Plasma glycolytic, pentose phosphate and TCA metabolites in CT26 tumor-bearing versus tumor-free BALB/c mice

BALB/c mice were given subcutaneous CT26 colon carcinoma grafts, a syngeneic model in which the growing tumour causes cachexia, with weight and muscle loss. Plasma was collected about three weeks after implantation and compared with plasma from tumour-free mice of the same age. A targeted panel covered sugars, glycolytic and pentose phosphate intermediates, TCA cycle acids and adenine nucleotides.

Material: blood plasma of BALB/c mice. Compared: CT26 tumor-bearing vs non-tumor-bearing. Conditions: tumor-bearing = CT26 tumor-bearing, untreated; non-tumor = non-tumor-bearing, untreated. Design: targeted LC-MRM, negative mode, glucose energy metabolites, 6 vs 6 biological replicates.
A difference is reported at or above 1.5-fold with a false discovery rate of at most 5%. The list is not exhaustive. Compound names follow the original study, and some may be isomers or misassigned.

Of 17 compounds compared, 2 were higher and 4 lower in “tumor-bearing” than in “non-tumor”.

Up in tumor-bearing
Molecule	Fold change
Fructose 1,6-bisphosphate	2×
Sedoheptulose 7-phosphate	1.8×

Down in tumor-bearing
Name	Fold change
Malic acid	3.4×
Fumaric acid	3.4×
AMP	2.1×
ATP	1.8×

Fructose 1,6-bisphosphate and sedoheptulose 7-phosphate are higher in tumour-bearing mice, while malate, fumarate, AMP and ATP are lower. Phosphorylated sugars and nucleotides are mainly intracellular, so their plasma levels can partly reflect release from blood cells during collection.